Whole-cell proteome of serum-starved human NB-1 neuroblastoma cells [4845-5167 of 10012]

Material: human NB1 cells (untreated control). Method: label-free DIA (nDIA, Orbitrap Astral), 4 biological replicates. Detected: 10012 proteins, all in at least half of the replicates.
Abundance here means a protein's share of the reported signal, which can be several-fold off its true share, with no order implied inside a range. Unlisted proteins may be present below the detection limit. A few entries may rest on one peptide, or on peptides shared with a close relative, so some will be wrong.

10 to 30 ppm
Alpha-aminoadipic semialdehyde synthase, mitochondrial (AASS)
ATP-binding cassette sub-family B member 10, mitochondrial (ABCB10)
ATP-binding cassette sub-family C member 3 (ABCC3)
ATP-binding cassette sub-family C member 5 (ABCC5)
Isobutyryl-CoA dehydrogenase, mitochondrial (ACAD8)
Short-chain specific acyl-CoA dehydrogenase, mitochondrial (ACADS)
Actin-like protein 6B (ACTL6B)
Activity-dependent neuroprotector homeobox protein 2 (ADNP2)
Adenosylhomocysteinase 3 (AHCYL2)
Androgen-induced gene 1 protein (AIG1)
Dol-P-Man:Man(7)GlcNAc(2)-PP-Dol alpha-1,6-mannosyltransferase (ALG12)
Dolichyl pyrophosphate Glc1Man9GlcNAc2 alpha-1,3-glucosyltransferase (ALG8)
Alpha-ketoglutarate-dependent dioxygenase alkB homolog 4 (ALKBH4)
Archaemetzincin-2 (AMZ2)
Ankyrin repeat and SAM domain-containing protein 1A (ANKS1A)
tRNA endonuclease ANKZF1 (ANKZF1)
Annexin A4 (ANXA4)
Apoptotic protease-activating factor 1 (APAF1)
Amyloid beta precursor protein binding family B member 1 (APBB1)
Cotranscriptional regulator ARB2A (ARB2A)
Rho GTPase-activating protein 26 (ARHGAP26)
Rho guanine nucleotide exchange factor 10 (ARHGEF10)
Rho guanine nucleotide exchange factor 18 (ARHGEF18)
Ecto-ADP-ribosyltransferase 4 (ART4)
Histone chaperone ASF1B (ASF1B)
Autophagy-related protein 101 (ATG101)
Beta-1,4-galactosyltransferase 1 (B4GALT1)
Basal cell adhesion molecule (BCAM)
BCAS3 microtubule associated cell migration factor (BCAS3)
2-oxoisovalerate dehydrogenase subunit beta, mitochondrial (BCKDHB)
B-cell lymphoma/leukemia 10 (BCL10)
Baculoviral IAP repeat-containing protein 2 (BIRC2)
Biogenesis of lysosome-related organelles complex 1 subunit 4 (BLOC1S4)
Bridge-like lipid transfer protein family member 3B (BLTP3B)
BLOC-1-related complex subunit 6 (BORCS6)
Bromodomain-containing protein 2 (BRD2)
Bromodomain-containing protein 8 (BRD8)
Breast cancer metastasis-suppressor 1-like protein (BRMS1L)
Ashwin (C2orf49)
Splicing factor C9orf78 (C9orf78)
Cell adhesion molecule 3 (CADM3)
Girdin (CCDC88A)
Cyclin-A2 (CCNA2)
Cyclin-H (CCNH)
Cell division control protein 45 homolog (CDC45)
Cell division cycle-associated protein 3 (CDCA3)
Threonylcarbamoyladenosine tRNA methylthiotransferase (CDKAL1)
CDKN2AIP N-terminal-like protein (CDKN2AIPNL)
Glutathione-specific gamma-glutamylcyclotransferase 2 (CHAC2)
Secretogranin-1 (CHGB)
Rab proteins geranylgeranyltransferase component A 1 (CHM)
Neuronal acetylcholine receptor subunit alpha-3 (CHRNA3)
Carbohydrate sulfotransferase 14 (CHST14)
Cyclin-dependent kinases regulatory subunit 1 (CKS1B)
CAP-Gly domain-containing linker protein 1 (CLIP1)
Protein canopy homolog 4 (CNPY4)
Contactin-2 (CNTN2)
Cytochrome c oxidase assembly factor 1 homolog (COA1)
Conserved oligomeric Golgi complex subunit 8 (COG8)
COMM domain-containing protein 1 (COMMD1)
Rootletin (CROCC)
CREB-regulated transcription coactivator 1 (CRTC1)
Cysteine and glycine-rich protein 2 (CSRP2)
Uncharacterized protein CXorf38 (CXorf38)
Cytochrome b5 reductase 4 (CYB5R4)
Neuronal migration protein doublecortin (DCX)
Phospholipase DDHD1 (DDHD1)
Distal membrane-arm assembly complex protein 2 (DMAC2)
DmX-like protein 2 (DMXL2)
Dynamin-binding protein (DNMBP)
Protein DOP1B (DOP1B)
2-(3-amino-3-carboxypropyl)histidine synthase subunit 1 (DPH1)
Dysbindin (DTNBP1)
Dymeclin (DYM)
Transcription factor COE2 (EBF2)
Enoyl-CoA delta isomerase 2 (ECI2)
Protein ECT2 (ECT2)
EEF1A lysine methyltransferase 2 (EEF1AKMT2)
Protein EFR3 homolog A (EFR3A)
Eukaryotic translation initiation factor 4E-binding protein 2 (EIF4EBP2)
ETS domain-containing transcription factor ERF (ERF)
Epithelial splicing regulatory protein 2 (ESRP2)
Transcription factor ETV6 (ETV6)
Exostosin-2 (EXT2)
Histone-lysine N-methyltransferase EZH2 (EZH2)
Acyl-CoA (8-3)-desaturase (FADS1)
Protein NOXP20 (FAM114A1)
Uncharacterized protein FAM241A (FAM241A)
Protein FAM83B (FAM83B)
Phenylalanine--tRNA ligase, mitochondrial (FARS2)
F-box/LRR-repeat protein 20 (FBXL20)
Formin-binding protein 4 (FNBP4)
Ferritin light chain (FTL)
Gem-associated protein 6 (GEMIN6)
Guided entry of tail-anchored proteins factor 1 (GET1)
Transcriptional activator GLI3 (GLI3)
Guanine nucleotide-binding protein subunit beta-like protein 1 (GNB1L)
Guanine nucleotide-binding protein G(I)/G(S)/G(O) subunit gamma-10 (GNG10)
Nucleolar GTP-binding protein 2 (GNL2)
Guanine nucleotide-binding protein-like 3-like protein (GNL3L)
Glypican-2 (GPC2)
GPN-loop GTPase 3 (GPN3)
Gelsolin (GSN)
General transcription factor IIH subunit 2 (GTF2H2)
Translation factor GUF1, mitochondrial (GUF1)
Histone H2A type 2-A (H2AC18)
Intracellular hyaluronan-binding protein 4 (HABP4)
HAUS augmin-like complex subunit 3 (HAUS3)
HAUS augmin-like complex subunit 8 (HAUS8)
Histone deacetylase 4 (HDAC4)
HEAT repeat-containing protein 5B (HEATR5B)
Huntingtin-interacting protein 1 (HIP1)
High mobility group nucleosome-binding domain-containing protein 5 (HMGN5)
Homeobox protein Hox-C11 (HOXC11)
Islet cell autoantigen 1 (ICA1)
Interferon-induced 35 kDa protein (IFI35)
Insulin-like growth factor-binding protein 3 (IGFBP3)
Insulin-like growth factor-binding protein 4 (IGFBP4)
Inositol polyphosphate 5-phosphatase K (INPP5K)
Integrator complex subunit 2 (INTS2)
Interleukin-1 receptor-associated kinase 1 (IRAK1)
Interferon-stimulated 20 kDa exonuclease-like 2 (ISG20L2)
Protein ITPRID2 (ITPRID2)
Kelch repeat and BTB domain-containing protein 11 (KBTBD11)
3-ketodihydrosphingosine reductase (KDSR)
Uncharacterized protein KIAA1143 (KIAA1143)
UPF0606 protein KIAA1549 (KIAA1549)
Kinesin-like protein KIF15 (KIF15)
Kinesin-like protein KIF20B (KIF20B)
Kinesin-like protein KIF26B (KIF26B)
Keratin, type I cytoskeletal 13 (KRT13)
Lysosomal-associated transmembrane protein 4B (LAPTM4B)
Lipid droplet assembly factor 1 (LDAF1)
LIM domain-binding protein 3 (LDB3)
LIM domain-containing protein 1 (LIMD1)
Lethal(2) giant larvae protein homolog 1 (LLGL1)
LIM and cysteine-rich domains protein 1 (LMCD1)
LIM domain only protein 7 (LMO7)
LON peptidase N-terminal domain and RING finger protein 2 (LONRF2)
Leucine-rich repeat-containing protein 41 (LRRC41)
Volume-regulated anion channel subunit LRRC8C (LRRC8C)
LYR motif-containing protein 4 (LYRM4)
LysM and putative peptidoglycan-binding domain-containing protein 2 (LYSMD2)
Melanoma-associated antigen D1 (MAGED1)
Mitogen-activated protein kinase kinase kinase 4 (MAP3K4)
Mitogen-activated protein kinase 7 (MAPK7)
MAP/microtubule affinity-regulating kinase 3 (MARK3)
Methionine--tRNA ligase, mitochondrial (MARS2)
Serine/threonine-protein kinase greatwall (MASTL)
Protein max (MAX)
Methyl-CpG-binding domain protein 2 (MBD2)
Germinal-center associated nuclear protein (MCM3AP)
Mediator of RNA polymerase II transcription subunit 10 (MED10)
Mediator of RNA polymerase II transcription subunit 13-like (MED13L)
Mediator of RNA polymerase II transcription subunit 27 (MED27)
Mediator of RNA polymerase II transcription subunit 29 (MED29)
RNA-binding protein MEX3A (MEX3A)
Molybdate-anion transporter (MFSD5)
Mitochondrial intermediate peptidase (MIPEP)
Matrix metalloproteinase-15 (MMP15)
Molybdopterin synthase catalytic subunit (MOCS2)
Multiple PDZ domain protein (MPDZ)
Mitochondrial peptide methionine sulfoxide reductase (MSRA)
Mitochondrial amidoxime reducing component 2 (MTARC2)
Transcription termination factor 4, mitochondrial (MTERF4)
Unconventional myosin-Va (MYO5A)
Mitotic-spindle organizing protein 1 (MZT1)
NGFI-A-binding protein 1 (NAB1)
Neurobeachin (NBEA)
Condensin-2 complex subunit D3 (NCAPD3)
Nuclear receptor coactivator 6 (NCOA6)
Nuclear receptor corepressor 1 (NCOR1)
Nucleolus and neural progenitor protein (NEPRO)
Merlin (NF2)
Nuclear factor NF-kappa-B p100 subunit (NFKB2)
Neuroguidin (NGDN)
NF-kappa-B inhibitor-interacting Ras-like protein 2 (NKIRAS2)
Nitric oxide-associated protein 1 (NOA1)
RNA-binding protein Nova-1 (NOVA1)
COUP transcription factor 2 (NR2F2)
Protein FAN (NSMAF)
NT-3 growth factor receptor (NTRK3)
Iron-sulfur cluster transfer protein NUBPL (NUBPL)
Oxysterol-binding protein-related protein 2 (OSBPL2)
PALM2-AKAP2 fusion protein (PALM2AKAP2)
Poly(ADP-ribose) glycohydrolase (PARG)
Presenilin-associated rhomboid-like protein, mitochondrial (PARL)
Poly(rC)-binding protein 4 (PCBP4)
PCNA-associated factor (PCLAF)
Myomegalin (PDE4DIP)
[Pyruvate dehydrogenase (acetyl-transferring)] kinase isozyme 3, mitochondrial (PDK3)
PDZ domain-containing protein 11 (PDZD11)
Protein PET100 homolog, mitochondrial (PET100)
Peroxisomal membrane protein PEX13 (PEX13)
6-phosphofructo-2-kinase/fructose-2,6-bisphosphatase 2 (PFKFB2)
PHD finger protein 3 (PHF3)
Pleckstrin homology domain-containing family O member 2 (PLEKHO2)
Plasminogen receptor (KT) (PLGRKT)
Paraneoplastic antigen Ma1 (PNMA1)
DNA-directed RNA polymerase I subunit RPA43 (POLR1F)
DNA-directed RNA polymerase II subunit RPB9 (POLR2I)
DNA-directed RNA polymerase III subunit RPC2 (POLR3B)
DNA-directed RNA polymerase III subunit RPC4 (POLR3D)
DNA-directed RNA polymerase III subunit RPC6 (POLR3F)
Protein O-mannose kinase (POMK)
Ribonuclease P protein subunit p29 (POP4)
Liprin-alpha-3 (PPFIA3)
RING-type E3 ubiquitin-protein ligase PPIL2 (PPIL2)
Protein phosphatase inhibitor 2 (PPP1R2)
Protein phosphatase 1 regulatory subunit 21 (PPP1R21)
Serine/threonine-protein phosphatase 2A regulatory subunit B'' subunit alpha (PPP2R3A)
5'-AMP-activated protein kinase subunit beta-2 (PRKAB2)
Protein kinase C epsilon type (PRKCE)
Paired mesoderm homeobox protein 2 (PRRX2)
Protein-tyrosine kinase 2-beta (PTK2B)
Phosphatidylglycerophosphatase and protein-tyrosine phosphatase 1 (PTPMT1)
Peroxisomal membrane protein 4 (PXMP4)
Paxillin (PXN)
Glutaminyl-peptide cyclotransferase-like protein (QPCTL)
Glutamyl-tRNA(Gln) amidotransferase subunit A, mitochondrial (QRSL1)
Ras-related protein Rab-2B (RAB2B)
RanBP-type and C3HC4-type zinc finger-containing protein 1 (RBCK1)
RNA-binding protein 6 (RBM6)
Rabenosyn-5 (RBSN)
CAAX prenyl protease 2 (RCE1)
Receptor expression-enhancing protein 6 (REEP6)
RecQ-mediated genome instability protein 2 (RMI2)
E3 ubiquitin-protein ligase RNF123 (RNF123)
E3 ubiquitin-protein ligase RNF5 (RNF5)
Tyrosine-protein kinase transmembrane receptor ROR2 (ROR2)
Serine/Arginine-related protein 53 (RSRC1)
Retinoic acid receptor RXR-alpha (RXRA)
Secretory carrier-associated membrane protein 4 (SCAMP4)
Stearoyl-CoA desaturase 5 (SCD5)
Selenoprotein F (SELENOF)
Sentrin-specific protease 1 (SENP1)
Small EDRK-rich factor 2 (SERF2)
Histone-lysine N-methyltransferase SETD1A (SETD1A)
SH3 domain-binding protein 1 (SH3BP1)
Protein Shroom3 (SHROOM3)
Signal-induced proliferation-associated 1-like protein 3 (SIPA1L3)
NAD-dependent protein deacetylase sirtuin-1 (SIRT1)
NAD-dependent protein deacetylase sirtuin-3, mitochondrial (SIRT3)
Solute carrier family 12 member 7 (SLC12A7)
Long-chain fatty acid transport protein 1 (SLC27A1)
Nucleotide sugar transporter SLC35D1 (SLC35D1)
Zinc transporter ZIP11 (SLC39A11)
Zinc transporter SLC39A7 (SLC39A7)
Choline transporter-like protein 2 (SLC44A2)
Sodium- and chloride-dependent taurine transporter (SLC6A6)
SMC5-SMC6 complex localization factor protein 1 (SLF1)
Pre-mRNA-splicing factor SLU7 (SLU7)
Mothers against decapentaplegic homolog 5 (SMAD5)
Stromal membrane-associated protein 2 (SMAP2)
Beta-synuclein (SNCB)
Sorting nexin-18 (SNX18)
Sorting nexin-30 (SNX30)
Spermatogenesis-associated serine-rich protein 2 (SPATS2)
Msx2-interacting protein (SPEN)
Squalene monooxygenase (SQLE)
Signal transducer and activator of transcription 2 (STAT2)
Syntaxin-7 (STX7)
Extracellular sulfatase Sulf-2 (SULF2)
Formylglycine-generating enzyme (SUMF1)
Synaptojanin-2 (SYNJ2)
Synaptotagmin-4 (SYT4)
Transforming acidic coiled-coil-containing protein 2 (TACC2)
Transcriptional adapter 1 (TADA1)
Transcription initiation factor TFIID subunit 7 (TAF7)
Tax1-binding protein 1 (TAX1BP1)
TBC1 domain family member 22A (TBC1D22A)
Transcription factor 20 (TCF20)
Transcription factor Dp-1 (TFDP1)
Tight junction-associated protein 1 (TJAP1)
Serine/threonine-protein kinase tousled-like 2 (TLK2)
TM2 domain-containing protein 3 (TM2D3)
Transmembrane protein 106B (TMEM106B)
Transmembrane protein 115 (TMEM115)
Transmembrane protein 128 (TMEM128)
Transmembrane protein 131 (TMEM131)
Transmembrane protein 132A (TMEM132A)
Transmembrane protein 256 (TMEM256)
Transmembrane protein 41A (TMEM41A)
Thiol S-methyltransferase TMT1B (TMT1B)
DNA topoisomerase 3-alpha (TOP3A)
Tumor necrosis factor receptor type 1-associated DEATH domain protein (TRADD)
Trafficking protein particle complex subunit 11 (TRAPPC11)
Trafficking protein particle complex subunit 13 (TRAPPC13)
Trafficking protein particle complex subunit 8 (TRAPPC8)
Zinc finger protein RFP (TRIM27)
tRNA 2'-phosphotransferase 1 (TRPT1)
tRNA-splicing endonuclease subunit Sen2 (TSEN2)
Tetratricopeptide repeat protein 17 (TTC17)
Tetratricopeptide repeat protein 38 (TTC38)
Transcription termination factor 2 (TTF2)
Tubulin alpha chain-like 3 (TUBAL3)
Thioredoxin-interacting protein (TXNIP)
Ubiquitin-conjugating enzyme E2 Q2 (UBE2Q2)
E3 ubiquitin-protein ligase UBR2 (UBR2)
Uridine-cytidine kinase-like 1 (UCKL1)
Serine/threonine-protein kinase ULK3 (ULK3)
Ubiquinol-cytochrome c reductase complex assembly factor 2 (UQCC2)
Ubiquitin carboxyl-terminal hydrolase 22 (USP22)
U3 small nucleolar RNA-associated protein 14 homolog C (UTP14C)
Valine--tRNA ligase, mitochondrial (VARS2)
Synaptic vesicle membrane protein VAT-1 homolog-like (VAT1L)
Vacuolar protein sorting-associated protein 37B (VPS37B)
Vesicle transport through interaction with t-SNAREs homolog 1A (VTI1A)
WASH complex subunit 3 (WASHC3)
WD repeat and FYVE domain-containing protein 3 (WDFY3)
WD repeat-containing protein 89 (WDR89)
YEATS domain-containing protein 2 (YEATS2)
Palmitoyltransferase ZDHHC3 (ZDHHC3)
Zinc finger matrin-type protein 2 (ZMAT2)
Zinc finger protein 318 (ZNF318)
Zinc finger protein 397 (ZNF397)
Zinc finger protein 428 (ZNF428)
Zinc finger protein 579 (ZNF579)
Zinc finger protein 609 (ZNF609)
Zinc finger protein 668 (ZNF668)
Zinc finger protein 768 (ZNF768)
Zinc finger protein 787 (ZNF787)
Zinc finger HIT domain-containing protein 2 (ZNHIT2)